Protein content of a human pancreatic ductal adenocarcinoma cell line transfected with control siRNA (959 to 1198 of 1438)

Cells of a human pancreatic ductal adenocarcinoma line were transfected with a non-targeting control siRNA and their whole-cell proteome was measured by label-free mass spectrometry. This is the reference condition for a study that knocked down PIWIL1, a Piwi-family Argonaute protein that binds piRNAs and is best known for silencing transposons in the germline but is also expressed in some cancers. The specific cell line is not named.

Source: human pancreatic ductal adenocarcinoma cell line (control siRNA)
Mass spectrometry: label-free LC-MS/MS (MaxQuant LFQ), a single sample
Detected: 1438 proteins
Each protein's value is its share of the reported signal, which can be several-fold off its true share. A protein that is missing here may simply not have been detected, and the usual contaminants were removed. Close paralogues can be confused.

symbol	name	amount (ppm)
NUDT5	ADP-sugar pyrophosphatase	80
FKBP2	Peptidyl-prolyl cis-trans isomerase FKBP2	80
MRPS28	Small ribosomal subunit protein bS1m	80
UBA2	SUMO-activating enzyme subunit 2	80
EIF3E	Eukaryotic translation initiation factor 3 subunit E	79
PMPCB	Mitochondrial-processing peptidase subunit beta	79
SRSF3	Serine/arginine-rich splicing factor 3	79
SRC	Proto-oncogene tyrosine-protein kinase Src	79
FUBP3	Far upstream element-binding protein 3	79
CCAR2	Cell cycle and apoptosis regulator protein 2	79
MRTO4	mRNA turnover protein 4 homolog	78
HK2	Hexokinase-2	78
SRP54	Signal recognition particle subunit SRP54	78
FDFT1	Squalene synthase	78
CYB5R3	NADH-cytochrome b5 reductase 3	77
ATP5ME	ATP synthase F(0) complex subunit e, mitochondrial	77
SYNGR2	Synaptogyrin-2	77
PSMB8	Proteasome subunit beta type-8	76
VPS26A	Vacuolar protein sorting-associated protein 26A	76
PFDN6	Prefoldin subunit 6	76
DENR	Density-regulated protein	76
TOMM6	Mitochondrial import receptor subunit TOM6 homolog	75
SEC22B	Vesicle-trafficking protein SEC22b	75
NUP93	Nuclear pore complex protein Nup93	75
TOMM5	Mitochondrial import receptor subunit TOM5 homolog	75
SRI	Sorcin	74
LMAN2	Vesicular integral-membrane protein VIP36	74
MAP2K1	Dual specificity mitogen-activated protein kinase kinase 1	74
KYNU	Kynureninase	74
TMCO1	Calcium load-activated calcium channel	74
IFI44	Interferon-induced protein 44	74
CLIP1	CAP-Gly domain-containing linker protein 1	74
EMC1	ER membrane protein complex subunit 1	74
RRS1	Ribosome biogenesis regulatory protein homolog	73
SYPL1	Synaptophysin-like protein 1	73
LPCAT3	Lysophospholipid acyltransferase 5	73
AKR1C3	Aldo-keto reductase family 1 member C3	72
EBP	3-beta-hydroxysteroid-Delta(8),Delta(7)-isomerase	72
FHL2	Four and a half LIM domains protein 2	72
WDR77	Methylosome protein WDR77	72
NPC2	NPC intracellular cholesterol transporter 2	72
DDX6	Probable ATP-dependent RNA helicase DDX6	72
RDH11	Retinol dehydrogenase 11	72
IPO5	Importin-5	72
DECR1	2,4-dienoyl-CoA reductase [(3E)-enoyl-CoA-producing], mitochondrial	72
DDX46	Probable ATP-dependent RNA helicase DDX46	72
CSTF2T/CSTF2	Cleavage stimulation factor subunit 2 tau variant	71
ECI1	Enoyl-CoA delta isomerase 1, mitochondrial	71
EEF1E1	Eukaryotic translation elongation factor 1 epsilon-1	71
AGRN	Agrin	71
AK3	GTP:AMP phosphotransferase AK3, mitochondrial	71
NANS	N-acetylneuraminate-9-phosphate synthase	70
SMARCC2/SMARCC1	SWI/SNF complex subunit SMARCC2	70
AKR7A2	Aflatoxin B1 aldehyde reductase member 2	70
PDLIM7	PDZ and LIM domain protein 7	70
GPC1	Glypican-1	69
XPNPEP1	Xaa-Pro aminopeptidase 1	69
PIPSL/PSMD4	Putative PIP5K1A and PSMD4-like protein	69
HDLBP	Vigilin	69
PRXL2A	Peroxiredoxin-like 2A	68
IL1RN	Interleukin-1 receptor antagonist protein	68
ADAR	Double-stranded RNA-specific adenosine deaminase	68
LRRFIP1	Leucine-rich repeat flightless-interacting protein 1	68
THRAP3	Thyroid hormone receptor-associated protein 3	67
NCBP1	Nuclear cap-binding protein subunit 1	67
GRPEL1	GrpE protein homolog 1, mitochondrial	67
PFDN1	Prefoldin subunit 1	67
CHMP1A	Charged multivesicular body protein 1a	67
NCSTN	Nicastrin	67
CELF1	CUGBP Elav-like family member 1	66
DTX3L	E3 ubiquitin-protein ligase DTX3L	66
NDUFS3	NADH dehydrogenase [ubiquinone] iron-sulfur protein 3, mitochondrial	66
EBNA1BP2	Probable rRNA-processing protein EBP2	66
TIMM50	Mitochondrial import inner membrane translocase subunit TIM50	66
FAM83H	Protein FAM83H	66
SNX6	Sorting nexin-6	65
SF3A3	Splicing factor 3A subunit 3	65
GORASP2	Golgi reassembly-stacking protein 2	65
ADRM1	Proteasomal ubiquitin receptor ADRM1	65
ICAM1	Intercellular adhesion molecule 1	65
TAP1	Antigen peptide transporter 1	65
EIF3D	Eukaryotic translation initiation factor 3 subunit D	65
PMM2	Phosphomannomutase 2	65
RAB2A	Ras-related protein Rab-2A	65
UBE2K	Ubiquitin-conjugating enzyme E2 K	65
CTSH	Pro-cathepsin H	65
PC	Pyruvate carboxylase, mitochondrial	65
IPO9	Importin-9	65
MAGOH	Protein mago nashi homolog	64
SMARCA5	SWI/SNF-related matrix-associated actin-dependent regulator of chromatin subfamily A member 5	64
PDHA1	Pyruvate dehydrogenase E1 component subunit alpha, somatic form, mitochondrial	64
GNG5	Guanine nucleotide-binding protein G(I)/G(S)/G(O) subunit gamma-5	64
PAIP1	Polyadenylate-binding protein-interacting protein 1	63
CHP1	Calcineurin B homologous protein 1	63
UFM1	Ubiquitin-fold modifier 1	63
HIBADH	3-hydroxyisobutyrate dehydrogenase, mitochondrial	63
ADK	Adenosine kinase	63
SAR1B	Small COPII coat GTPase SAR1B	62
PSMD14	26S proteasome non-ATPase regulatory subunit 14	62
AIMP2	Aminoacyl tRNA synthase complex-interacting multifunctional protein 2	62
IFI44L	Interferon-induced protein 44-like	62
CHD4	Chromodomain-helicase-DNA-binding protein 4	62
TM9SF4	Transmembrane 9 superfamily member 4	61
CAD	Multifunctional protein CAD	61
CSNK2A1/CSNK2A3	Casein kinase II subunit alpha	61
CSNK2B	Casein kinase II subunit beta	61
UNC13D	Protein unc-13 homolog D	61
OXSR1	Serine/threonine-protein kinase OSR1	60
PPP3CA/PPP3CB	Protein phosphatase 3 catalytic subunit alpha	60
PYM1	Partner of Y14 and mago	60
CD109	CD109 antigen	60
TXNL1	Thioredoxin-like protein 1	60
NAT10	RNA cytidine acetyltransferase	60
PPIH	Peptidyl-prolyl cis-trans isomerase H	60
AIP	AH receptor-interacting protein	60
CHORDC1	Cysteine and histidine-rich domain-containing protein 1	59
SPINT1	Kunitz-type protease inhibitor 1	59
GNPNAT1	Glucosamine 6-phosphate N-acetyltransferase	59
GFM1	Elongation factor G, mitochondrial	59
NAPRT	Nicotinate phosphoribosyltransferase	59
STAT2	Signal transducer and activator of transcription 2	59
GLUL	Glutamine synthetase	58
IRF9	Interferon regulatory factor 9	58
SRP72	Signal recognition particle subunit SRP72	58
ELOVL1	Very long chain fatty acid elongase 1	58
CPT1A	Carnitine O-palmitoyltransferase 1, liver isoform	58
BRIX1	Ribosome biogenesis protein BRX1 homolog	58
SEC24C	Protein transport protein Sec24C	58
CAPZA2	F-actin-capping protein subunit alpha-2	58
CASP8	Caspase-8	57
PTPA	Serine/threonine-protein phosphatase 2A activator	57
GFPT1	Glutamine--fructose-6-phosphate aminotransferase [isomerizing] 1	57
VPS29	Vacuolar protein sorting-associated protein 29	57
CSDE1	Cold shock domain-containing protein E1	57
PICALM	Phosphatidylinositol-binding clathrin assembly protein	57
NIT2	Omega-amidase NIT2	57
PARP14	Protein mono-ADP-ribosyltransferase PARP14	57
SDF4	45 kDa calcium-binding protein	57
SEC13	Protein SEC13 homolog	56
LSM4	U6 snRNA-associated Sm-like protein LSm4	56
CKAP5	Cytoskeleton-associated protein 5	56
GBE1	1,4-alpha-glucan-branching enzyme	56
ATP6V0D1	V-type proton ATPase subunit d 1	56
TRIM22	E3 ubiquitin-protein ligase TRIM22	56
ALDH18A1	Delta-1-pyrroline-5-carboxylate synthase	56
BAIAP2	BAR/IMD domain-containing adapter protein 2	55
ZYX	Zyxin	55
UGP2	UTP--glucose-1-phosphate uridylyltransferase	55
ACOT7/ACOT7L	Cytosolic acyl coenzyme A thioester hydrolase	55
ARMT1	Damage-control phosphatase ARMT1	55
TRIP10	Cdc42-interacting protein 4	55
IGF2BP3	Insulin-like growth factor 2 mRNA-binding protein 3	55
CDC5L	Cell division cycle 5-like protein	54
F11R	Junctional adhesion molecule A	54
PDCD5	Programmed cell death protein 5	54
MBOAT7	Membrane-bound acylglycerophosphatidylinositol O-acyltransferase MBOAT7	54
EIF2B1	Translation initiation factor eIF2B subunit alpha	54
SEPTIN11	Septin-11	53
CAB39	Calcium-binding protein 39	53
DNM2	Dynamin-2	53
PSMB9	Proteasome subunit beta type-9	53
PYGL	Glycogen phosphorylase, liver form	53
DGKA	Diacylglycerol kinase alpha	53
HSD17B4	Peroxisomal multifunctional enzyme type 2	53
CNN3	Calponin-3	53
ASS1	Argininosuccinate synthase	53
DRAP1	Dr1-associated corepressor	53
RANBP2	E3 SUMO-protein ligase RanBP2	52
MAVS	Mitochondrial antiviral-signaling protein	52
AP2M1	AP-2 complex subunit mu	51
PTK2B	Protein-tyrosine kinase 2-beta	51
IGFBP6	Insulin-like growth factor-binding protein 6	51
SLC30A7	Zinc transporter 7	51
ASPH	Aspartyl/asparaginyl beta-hydroxylase	51
STK26	Serine/threonine-protein kinase 26	51
HP1BP3	Heterochromatin protein 1-binding protein 3	51
GPRC5A	Retinoic acid-induced protein 3	51
XRN2	5'-3' exoribonuclease 2	50
TCEA1/TCEA2	Transcription elongation factor A protein 1	50
PPCS	Phosphopantothenate--cysteine ligase	50
ADAM10	Disintegrin and metalloproteinase domain-containing protein 10	50
DCTN1	Dynactin subunit 1	49
SNW1	SNW domain-containing protein 1	49
OCIAD1	OCIA domain-containing protein 1	49
MCM4	DNA replication licensing factor MCM4	49
IRF3	Interferon regulatory factor 3	49
PGRMC2	Membrane-associated progesterone receptor component 2	48
KIF23	Kinesin-like protein KIF23	48
ACTR1A	Alpha-centractin	48
ACIN1	Apoptotic chromatin condensation inducer in the nucleus	48
PRDX4	Peroxiredoxin-4	48
MOGS	Mannosyl-oligosaccharide glucosidase	48
SDC4	Syndecan-4	48
RBM25	RNA-binding protein 25	47
UBE2Z	Ubiquitin-conjugating enzyme E2 Z	47
PSAT1	Phosphoserine aminotransferase	47
PPIF	Peptidyl-prolyl cis-trans isomerase F, mitochondrial	47
ALDH7A1	Alpha-aminoadipic semialdehyde dehydrogenase	47
UFD1	Ubiquitin recognition factor in ER-associated degradation protein 1	47
FARSA	Phenylalanine--tRNA ligase alpha subunit	47
EIF5B	Eukaryotic translation initiation factor 5B	46
SUPT5H	Transcription elongation factor SPT5	46
MTHFD1L	Monofunctional C1-tetrahydrofolate synthase, mitochondrial	46
ITGA5	Integrin alpha-5	46
KPNA3	Importin subunit alpha-4	46
NHP2	H/ACA ribonucleoprotein complex subunit 2	46
ALDH3A2	Aldehyde dehydrogenase family 3 member A2	45
MTCH2	Mitochondrial carrier homolog 2	45
APOL2	Apolipoprotein L2	45
MRRF	Ribosome-recycling factor, mitochondrial	44
ABCD3	ATP-binding cassette sub-family D member 3	44
SLC25A6	ADP/ATP translocase 3	44
SLC12A2	Solute carrier family 12 member 2	44
FAM120A	Constitutive coactivator of PPAR-gamma-like protein 1	44
UMPS	Uridine 5'-monophosphate synthase	44
FARSB	Phenylalanine--tRNA ligase beta subunit	44
PRKAR1A	cAMP-dependent protein kinase type I-alpha regulatory subunit	44
PSMB4	Proteasome subunit beta type-4	44
MCM7	DNA replication licensing factor MCM7	44
PRKAR2A	cAMP-dependent protein kinase type II-alpha regulatory subunit	44
UPP1	Uridine phosphorylase 1	43
SF3A2	Splicing factor 3A subunit 2	43
RBM8A	RNA-binding protein 8A	43
ERMP1	Endoplasmic reticulum metallopeptidase 1	43
RAB21	Ras-related protein Rab-21	43
FAF2	FAS-associated factor 2	43
CYB5B	Cytochrome b5 type B	43
TXNRD1	Thioredoxin reductase 1, cytoplasmic	42
FERMT1	Fermitin family homolog 1	42
CASP1	Caspase-1	42
RAB18	Ras-related protein Rab-18	42
SUCLA2	Succinate--CoA ligase [ADP-forming] subunit beta, mitochondrial	42
DR1	Protein Dr1	42
TOMM7	Mitochondrial import receptor subunit TOM7 homolog	42
CD82	CD82 antigen	42
CNOT1	CCR4-NOT transcription complex subunit 1	42
MYO6	Unconventional myosin-VI	41
IGF2BP2	Insulin-like growth factor 2 mRNA-binding protein 2	41
TRA2A	Transformer-2 protein homolog alpha	41
COPS3	COP9 signalosome complex subunit 3	41